Title: Proteins of liver from castrated male Swiss Large White pigs fed control or former-food diets [1-311 of 1866]

Liver was taken at slaughter from castrated male Swiss Large White pigs raised from the growing phase to about 110 kg. The animals ate a standard diet or one in which 30% was replaced by salty or sugary former food products, which are industrial food leftovers such as pasta, bread, snacks and chips that are no longer sold for human use. The samples from all three diets are combined here to describe the liver proteome as a whole.

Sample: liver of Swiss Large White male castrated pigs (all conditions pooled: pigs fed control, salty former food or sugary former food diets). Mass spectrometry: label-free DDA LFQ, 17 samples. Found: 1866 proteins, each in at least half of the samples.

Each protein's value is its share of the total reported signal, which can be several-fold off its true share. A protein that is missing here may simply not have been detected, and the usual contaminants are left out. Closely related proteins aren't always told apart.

Gene name	Description	Amount (%)	Detected in
CPS1	Carbamoyl-phosphate synthase 1	5.5	17/17
CAT	Catalase	4.6	17/17
ALB	Albumin	3.5	17/17
ALDH1A1	Aldehyde dehydrogenase 1 family member A1	2.9	17/17
BHMT	Betaine--homocysteine S-methyltransferase 1	2.4	17/17
A0A287A703	Enoyl reductase (ER) domain-containing protein	2.3	17/17
LOC100515788	Globin family profile domain-containing protein	2	17/17
ACTG1	Actin gamma 1	1.6	17/17
ALDOB	Fructose-bisphosphate aldolase	1.4	17/17
FABP1	Fatty acid-binding protein, liver	1.4	17/17
A0A287AGX6	Glutathione S-transferase	1.3	17/17
Q29550	Liver carboxylesterase	1.1	17/17
GLUD1	Glutamate dehydrogenase 1, mitochondrial	1	17/17
AKR1C1	Aldo-keto reductase family 1 member C1	0.98	17/17
ALDH1L1	10-formyltetrahydrofolate dehydrogenase	0.89	17/17
RGN	Regucalcin	0.89	17/17
HBA	Hemoglobin subunit alpha	0.87	17/17
TF	Serotransferrin	0.86	17/17
ASS1	Argininosuccinate synthase	0.7	17/17
PCK2	phosphoenolpyruvate carboxykinase (GTP)	0.68	17/17
ACAA2	3-ketoacyl-CoA thiolase, mitochondrial	0.67	17/17
EPHX1	Epoxide hydrolase 1	0.64	17/17
PEBP1	Phosphatidylethanolamine-binding protein 1	0.59	17/17
EHHADH	enoyl-CoA hydratase	0.57	17/17
HSD17B13	Hydroxysteroid 17-beta dehydrogenase 13	0.56	17/17
FBP1	Fructose-1,6-bisphosphatase 1	0.54	17/17
GAPDH	Glyceraldehyde-3-phosphate dehydrogenase	0.54	17/17
ALDH2	Aldehyde dehydrogenase, mitochondrial	0.53	17/17
FMO1	Flavin-containing monooxygenase 1	0.53	17/17
SLC27A5	Solute carrier family 27 member 5	0.52	17/17
ECHS1	Enoyl-CoA hydratase, mitochondrial	0.52	17/17
P4HB	Protein disulfide-isomerase	0.52	17/17
FASN	Fatty acid synthase	0.51	17/17
SORD	Sorbitol dehydrogenase	0.51	17/17
HSPD1	60 kDa heat shock protein, mitochondrial	0.5	17/17
SOD1	Superoxide dismutase [Cu-Zn]	0.48	17/17
H1-2	Histone H2B	0.46	17/17
ACADSB	Acyl-CoA dehydrogenase short/branched chain	0.46	17/17
AKR1D1	3-oxo-5-beta-steroid 4-dehydrogenase isoform 1	0.46	17/17
ALDH9A1	4-trimethylaminobutyraldehyde dehydrogenase	0.45	17/17
GSTA1	Glutathione S-transferase	0.45	17/17
K7GLT8	ATP synthase subunit beta	0.44	17/17
EEF1A1	Elongation factor 1-alpha	0.43	17/17
A0A8W4FBJ9	Bile acid-CoA:amino acid N-acyltransferase	0.43	17/17
HSD17B4	Hydroxysteroid 17-beta dehydrogenase 4	0.42	17/17
KRT18	Keratin 18	0.41	17/17
HSP90B1	Endoplasmin	0.4	17/17
KRT8	Keratin 8	0.39	17/17
CYP2D25	Vitamin D(3) 25-hydroxylase	0.39	17/17
SHMT1	Serine hydroxymethyltransferase	0.39	17/17
ACAA1	3-ketoacyl-CoA thiolase, peroxisomal isoform X1	0.38	17/17
ACSL1	Long-chain-fatty-acid--CoA ligase	0.37	17/17
ACSM4	Acyl-CoA synthetase medium chain family member 4	0.37	17/17
CYP2A19	Cytochrome P450	0.36	17/17
GSTO1	Glutathione S-transferase omega-1	0.36	17/17
SELENBP1	Methanethiol oxidase	0.34	17/17
OTC	Ornithine transcarbamylase, mitochondrial	0.34	17/17
PRDX6	Peroxiredoxin-6	0.33	17/17
ENO1	phosphopyruvate hydratase	0.33	17/17
AOX1	aldehyde oxidase	0.33	17/17
P62802	Histone H4	0.33	17/17
A0A8W4F6U6	UDP-glucuronosyltransferase	0.33	17/17
ALDH6A1	Aldehyde dehydrogenase 6 family member A1	0.33	17/17
HPD	4-hydroxyphenylpyruvate dioxygenase	0.33	17/17
ATP5F1A	ATP synthase F(1) complex subunit alpha, mitochondrial	0.32	17/17
MDH2	Malate dehydrogenase, mitochondrial	0.3	17/17
COMT	Catechol O-methyltransferase	0.3	17/17
LOC106510200	glutathione transferase	0.3	17/17
TUBB	Tubulin beta chain	0.3	17/17
ADH4	Alcohol dehydrogenase 4 (class II), pi polypeptide	0.3	17/17
HSPA5	78 kDa glucose-regulated protein	0.29	17/17
UGP2	UTP--glucose-1-phosphate uridylyltransferase	0.29	17/17
PDIA3	Protein disulfide-isomerase	0.29	17/17
PGM1	Phosphoglucomutase 1	0.28	17/17
H2AC12	Histone H2A	0.27	17/17
GATM	Glycine amidinotransferase, mitochondrial	0.27	17/17
MTARC2	Mitochondrial amidoxime reducing component 2	0.26	17/17
PYGL	Alpha-1,4 glucan phosphorylase	0.25	17/17
AGXT2	Alanine--glyoxylate aminotransferase 2	0.25	17/17
ETFA	Electron transfer flavoprotein subunit alpha	0.25	17/17
MAOB	Amine oxidase [flavin-containing] B	0.25	17/17
FAH	Fumarylacetoacetase	0.24	17/17
TPI1	Triosephosphate isomerase	0.24	17/17
TST	Sulfurtransferase	0.24	17/17
DPYS	Dihydropyrimidinase	0.24	17/17
DMGDH	Dimethylglycine dehydrogenase	0.23	17/17
TKT	Transketolase	0.23	17/17
MTHFD1	C-1-tetrahydrofolate synthase, cytoplasmic	0.23	17/17
TKFC	Triokinase/FMN cyclase	0.23	17/17
HSPB1	Heat shock protein beta-1	0.23	17/17
HSD17B6	Hydroxysteroid 17-beta dehydrogenase 6	0.22	17/17
PGK1	Phosphoglycerate kinase 1	0.22	17/17
HSD17B10	Hydroxysteroid 17-beta dehydrogenase 10	0.22	17/17
GSTZ1	maleylacetoacetate isomerase	0.21	17/17
DECR1	2,4-dienoyl-CoA reductase 1	0.21	17/17
AKR1A1	Aldo-keto reductase family 1 member A1	0.21	17/17
A2M	Alpha-2-macroglobulin	0.21	17/17
UPB1	Beta-ureidopropionase	0.21	17/17
CYB5A	Cytochrome b5	0.2	17/17
LAP3	Cytosol aminopeptidase	0.2	17/17
GOT2	Aspartate aminotransferase, mitochondrial	0.2	17/17
HSP90AA1	Heat shock protein HSP 90-alpha	0.2	17/17
IDH1	Isocitrate dehydrogenase	0.2	17/17
ALDH7A1	Aldehyde dehydrogenase 7 family member A1	0.2	17/17
GOT1	Aspartate aminotransferase, cytoplasmic	0.19	17/17
ALDH4A1	Multifunctional fusion protein	0.19	17/17
PC	Pyruvate carboxylase	0.19	17/17
MYH9	Myosin heavy chain 9	0.19	17/17
CES1	Carboxylic ester hydrolase	0.19	17/17
PPIA	Peptidyl-prolyl cis-trans isomerase A	0.18	17/17
A0A8W4FRI5	Ig-like domain-containing protein	0.18	17/17
ACO1	Aconitase 1	0.18	17/17
A0A8W4FIK4	Ig-like domain-containing protein	0.18	17/17
ARG1	Arginase-1	0.17	17/17
HSPA8	Heat shock protein family A (Hsp70) member 8	0.17	17/17
UGT1A6	UDP-glycosyltransferases domain-containing protein	0.17	17/17
PODN	Sterol carrier protein 2	0.17	17/17
SEC14L3	SEC14 like lipid binding 3	0.17	17/17
TUBA1B	Tubulin alpha-1B chain	0.17	17/17
HADH	Hydroxyacyl-coenzyme A dehydrogenase, mitochondrial	0.17	17/17
CYP2E1	Cytochrome P450 2E1	0.17	17/17
CYP3A22	Cytochrome P450 3A	0.17	17/17
RIDA	2-iminobutanoate/2-iminopropanoate deaminase	0.17	17/17
HADHA	Trifunctional enzyme subunit alpha, mitochondrial	0.17	17/17
C3	Complement C3	0.17	17/17
ALDH5A1	Succinate-semialdehyde dehydrogenase	0.17	17/17
AGMAT	Agmatinase	0.17	17/17
ACADM	Medium-chain specific acyl-CoA dehydrogenase, mitochondrial	0.16	17/17
P01846	Ig lambda chain C region	0.16	17/17
PDIA4	Protein disulfide-isomerase A4	0.16	17/17
FTCD	Formimidoyltransferase-cyclodeaminase	0.16	17/17
H3-3A	Histone H3.3	0.16	17/17
UGDH	UDP-glucose 6-dehydrogenase	0.16	17/17
SLC25A4	ADP/ATP translocase	0.15	17/17
UROC1	urocanate hydratase	0.15	17/17
ACOX1	Acyl-coenzyme A oxidase	0.15	17/17
ETFB	Electron transfer flavoprotein subunit beta	0.15	17/17
LOC100624891	UDP-glycosyltransferases domain-containing protein	0.15	17/17
HBB	Hemoglobin subunit beta	0.14	17/17
HSPE1	10 kDa heat shock protein, mitochondrial	0.14	17/17
SARDH	Sarcosine dehydrogenase	0.14	17/17
ACY1	Aminoacylase-1	0.14	17/17
CRYZ	Quinone oxidoreductase	0.14	17/17
GLYAT	Glycine N-acyltransferase-like protein	0.14	16/17
EEF2	Eukaryotic translation elongation factor 2	0.14	17/17
VCP	Transitional endoplasmic reticulum ATPase	0.14	17/17
CALR	Calreticulin	0.14	17/17
CYP4A21	Taurochenodeoxycholic 6 alpha-hydroxylase	0.14	17/17
GAMT	Guanidinoacetate N-methyltransferase	0.14	17/17
IDH2	Isocitrate dehydrogenase [NADP], mitochondrial	0.14	17/17
IVD	Isovaleryl-CoA dehydrogenase, mitochondrial	0.13	17/17
A0A287BL83	Carbonyl reductase (NADPH)	0.13	17/17
A0A8W4FC14	Ig-like domain-containing protein	0.13	17/17
EPHX2	Epoxide hydrolase 2	0.13	17/17
MTTP	Microsomal triglyceride transfer protein large subunit	0.13	17/17
ASL	Argininosuccinate lyase	0.13	17/17
ANXA6	Annexin	0.12	17/17
SDHA	Succinate dehydrogenase [ubiquinone] flavoprotein subunit, mitochondrial	0.12	17/17
IGHM	Immunoglobulin heavy constant mu	0.12	17/17
CTH	Cystathionine gamma-lyase	0.12	17/17
ACO2	Aconitate hydratase, mitochondrial	0.12	17/17
ABHD14B	Abhydrolase domain containing 14B	0.12	17/17
MAT1A	S-adenosylmethionine synthase	0.12	17/17
PAH	phenylalanine 4-monooxygenase	0.12	17/17
HIBADH	3-hydroxyisobutyrate dehydrogenase, mitochondrial	0.12	17/17
LOC100623504	UDP-glucuronosyltransferase	0.12	17/17
CES3	Carboxylic ester hydrolase	0.11	17/17
IDI1	isopentenyl-diphosphate Delta-isomerase	0.11	17/17
PRDX3	Peroxiredoxin 3	0.11	17/17
PDIA6	Protein disulfide-isomerase A6	0.11	17/17
QDPR	Dihydropteridine reductase	0.11	17/17
FH	Fumarate hydratase, mitochondrial	0.11	17/17
HAO1	Hydroxyacid oxidase 1	0.11	17/17
GBE1	1,4-alpha-glucan branching enzyme	0.1	17/17
NNT	proton-translocating NAD(P)(+) transhydrogenase	0.1	17/17
ACADS	Acyl-CoA dehydrogenase short chain	0.1	17/17
CYB5R3	NADH-cytochrome b5 reductase 3	0.1	17/17
ACTN4	Actinin alpha 4	0.1	17/17
PKLR	Pyruvate kinase	0.1	17/17
HSD17B11	Estradiol 17-beta-dehydrogenase 11	0.1	17/17
BDH1	3-hydroxybutyrate dehydrogenase 1	0.1	17/17
PSAT1	Phosphoserine aminotransferase	0.1	17/17
IQGAP2	IQ motif containing GTPase activating protein 2	0.1	17/17
ACTA1	Actin, alpha skeletal muscle	0.1	17/17
HSPA9	Stress-70 protein, mitochondrial	0.1	17/17
ACAT2	Acetyl-CoA acetyltransferase 2	0.1	17/17
MT1E	Metallothionein-1E	0.099	17/17
TMT1B	Methyltransferase like 7B	0.098	17/17
PARK7	protein deglycase	0.098	17/17
AKR7A2	Aldo-keto reductase family 7 like (gene/pseudogene)	0.098	17/17
HADHB	Hydroxyacyl-CoA dehydrogenase trifunctional multienzyme complex subunit beta	0.097	17/17
ALAD	Delta-aminolevulinic acid dehydratase	0.095	17/17
PRDX1	Peroxiredoxin-1	0.095	17/17
CA3	Carbonic anhydrase 3	0.095	17/17
PCCA	Propionyl-CoA carboxylase alpha chain, mitochondrial	0.094	17/17
GPI	Glucose-6-phosphate isomerase	0.093	17/17
FN1	Fibronectin	0.092	17/17
GDI2	Rab GDP dissociation inhibitor	0.092	17/17
TLN1	Talin 1	0.092	17/17
PTGR1	Prostaglandin reductase 1	0.091	17/17
DCXR	Dicarbonyl and L-xylulose reductase	0.091	17/17
UBA52	Ubiquitin-ribosomal protein eL40 fusion protein	0.09	17/17
F1S8V6	Cytochrome P450 2C8 isoform a	0.09	17/17
NDRG2	Protein NDRG2	0.09	17/17
GRHPR	Glyoxylate and hydroxypyruvate reductase	0.089	17/17
FGB	Fibrinogen beta chain	0.089	17/17
APOA1	Apolipoprotein A-I	0.088	17/17
ECI1	Enoyl-CoA delta isomerase 1	0.088	17/17
PPIB	Peptidyl-prolyl cis-trans isomerase	0.088	17/17
akr	Aldo-keto reductase	0.087	17/17
FGG	Fibrinogen gamma chain	0.086	17/17
SUCLG2	Succinate--CoA ligase [GDP-forming] subunit beta, mitochondrial	0.086	17/17
SPTAN1	Spectrin alpha, non-erythrocytic 1	0.085	17/17
HGD	Homogentisate 1,2-dioxygenase	0.083	17/17
H1-3	Histone H2B	0.083	17/17
LOC110261008	Testosterone 17-beta-dehydrogenase 3	0.082	17/17
SEC14L2	SEC14 like lipid binding 2	0.081	17/17
NIPSNAP1	Nipsnap homolog 1	0.08	17/17
HAAO	3-hydroxyanthranilate 3,4-dioxygenase	0.08	17/17
LOC110255331	Uncharacterized protein	0.08	17/17
UGGT1	UDP-glucose glycoprotein glucosyltransferase 1	0.079	17/17
DHDH	Trans-1,2-dihydrobenzene-1,2-diol dehydrogenase	0.079	17/17
SULT2A1	Sulfotransferase	0.078	17/17
LSS	Terpene cyclase/mutase family member	0.078	17/17
TPM3	Tropomyosin 3	0.078	17/17
CLTC	Clathrin heavy chain	0.077	17/17
HSD11B1	Corticosteroid 11-beta-dehydrogenase isozyme 1	0.077	17/17
LOC396685	Serpin domain-containing protein	0.077	17/17
FMO5	Flavin-containing monooxygenase	0.076	17/17
LOC100518644	Glycine N-acyltransferase-like protein	0.076	17/17
SPTBN1	Spectrin beta chain	0.076	17/17
A0A287AAP0	Fumarylacetoacetase-like C-terminal domain-containing protein	0.074	17/17
NADK2	NAD kinase 2, mitochondrial	0.074	17/17
FMO3	Dimethylaniline monooxygenase	0.074	17/17
PCCB	Propionyl-CoA carboxylase beta chain, mitochondrial	0.073	17/17
HNRNPA2B1	Heterogeneous nuclear ribonucleoproteins A2/B1	0.073	17/17
UOX	Uricase	0.073	17/17
FDPS	Farnesyl pyrophosphate synthase	0.072	17/17
FGA	Fibrinogen alpha chain	0.071	17/17
GCDH	Glutaryl-CoA dehydrogenase, mitochondrial	0.071	17/17
PRDX5	Peroxiredoxin-5	0.071	17/17
ALDH3A2	Aldehyde dehydrogenase	0.07	17/17
FTL	Ferritin	0.069	17/17
PCBD1	4a-hydroxytetrahydrobiopterin dehydratase	0.067	17/17
BLVRB	Biliverdin reductase B	0.065	17/17
CPT2	Carnitine palmitoyltransferase 2	0.065	17/17
GLO1	Lactoylglutathione lyase	0.065	17/17
CANX	Calnexin	0.064	17/17
GPD1	Glycerol-3-phosphate dehydrogenase	0.064	17/17
HSD3B	3 beta-hydroxysteroid dehydrogenase/Delta 5-->4-isomerase	0.064	17/17
PZP	Pregnancy zone protein	0.064	17/17
DDT	D-dopachrome decarboxylase	0.064	17/17
RRBP1	Ribosome binding protein 1	0.063	17/17
PHGDH	D-3-phosphoglycerate dehydrogenase	0.063	17/17
ETFDH	Electron transfer flavoprotein-ubiquinone oxidoreductase, mitochondrial	0.063	17/17
GALM	Galactose mutarotase	0.063	17/17
PGAM1	Phosphoglycerate mutase	0.062	17/17
LOC100515394	UDP-glucuronosyltransferase	0.062	17/17
ACSM2B	Acyl-coenzyme A synthetase ACSM2B, mitochondrial	0.062	17/17
HMGCL	hydroxymethylglutaryl-CoA lyase	0.061	17/17
HINT1	Histidine triad nucleotide binding protein 1	0.06	17/17
HSD17B2	Estradiol 17-beta-dehydrogenase 2	0.06	17/17
FLNA	Filamin A	0.06	17/17
ESD	S-formylglutathione hydrolase	0.06	17/17
CYP3A29	Cytochrome P450 3A29	0.059	17/17
HSPA1B/HSPA1A	Heat shock 70 kDa protein 1B	0.059	17/17
MVK	Mevalonate kinase	0.059	17/17
GANAB	Glucosidase II alpha subunit	0.059	17/17
PBLD	Phenazine biosynthesis like protein domain containing	0.059	17/17
HPRT1	Hypoxanthine-guanine phosphoribosyltransferase	0.059	17/17
AASS	Aminoadipate-semialdehyde synthase	0.059	17/17
NIT2	Nitrilase family member 2	0.058	17/17
MDH1	Malate dehydrogenase, cytoplasmic	0.058	17/17
GSTK1	Glutathione S-transferase kappa	0.058	17/17
CYP2C49	Cytochrome P450 2C49	0.058	17/17
SLC25A13	Solute carrier family 25 member 13	0.058	17/17
HSDL2	Hydroxysteroid dehydrogenase like 2	0.057	17/17
BHMT2	Betaine--homocysteine S-methyltransferase 2	0.057	17/17
VDAC1	Non-selective voltage-gated ion channel VDAC1	0.057	17/17
A0A5G2R9A9	Profilin	0.057	17/17
AGL	Glycogen debranching enzyme	0.057	17/17
VIM	Vimentin	0.057	17/17
CTSD	Cathepsin D	0.057	17/17
PRDX2	Peroxiredoxin-2	0.057	17/17
ALDH8A1	Aldehyde dehydrogenase 8 family member A1	0.057	17/17
PECR	Peroxisomal trans-2-enoyl-CoA reductase	0.056	17/17
ACOX2	Acyl-coenzyme A oxidase	0.056	17/17
ACAT1	Acetyl-CoA acetyltransferase 1	0.056	17/17
SQOR	Sulfide quinone oxidoreductase	0.056	17/17
A0A287A4Y3	Ig-like domain-containing protein	0.056	17/17
SPR	Sepiapterin reductase	0.056	17/17
COL6A3	Collagen type VI alpha 3 chain	0.056	17/17
FTH1	Ferritin	0.056	17/17
SND1	Staphylococcal nuclease domain-containing protein	0.055	17/17
YWHAE	Tyrosine 3-monooxygenase/tryptophan 5-monooxygenase activation protein epsilon	0.055	17/17
GATD3	Glutamine amidotransferase class 1 domain containing 3	0.055	17/17
FLNB	Filamin B	0.055	17/17
LDHB	L-lactate dehydrogenase B chain	0.054	17/17
ADH5	S-(hydroxymethyl)glutathione dehydrogenase	0.054	17/17
MGST1	Microsomal glutathione S-transferase 1	0.053	17/17
ANPEP	Aminopeptidase N	0.053	17/17
SUCLG1	Succinate--CoA ligase [ADP/GDP-forming] subunit alpha, mitochondrial	0.053	17/17
NQO2	N-ribosyldihydronicotinamide:quinone reductase 2	0.053	17/17
LDHA	L-lactate dehydrogenase A chain	0.052	17/17
AADAC	Arylacetamide deacetylase	0.052	17/17
APOB	Apolipoprotein B	0.052	17/17
CYP27A1	Cytochrome P450 family 27 subfamily A member 1	0.052	17/17
AHCY	Adenosylhomocysteinase	0.052	17/17
PHYH	phytanoyl-CoA dioxygenase	0.051	17/17
PON3	Paraoxonase	0.051	17/17
RPN1	Dolichyl-diphosphooligosaccharide--protein glycosyltransferase subunit 1	0.051	17/17

Carbamoyl-phosphate synthase 1 leads the list, and argininosuccinate synthase is also high, consistent with the urea cycle activity of hepatocytes. Catalase, betaine-homocysteine methyltransferase, liver fatty acid-binding protein and many fatty acid oxidation enzymes rank near the top. Hemoglobin reflects blood retained in this highly vascular organ, whereas albumin and serotransferrin are made by the liver itself. Values are each protein's share of the total measured signal, not absolute amounts.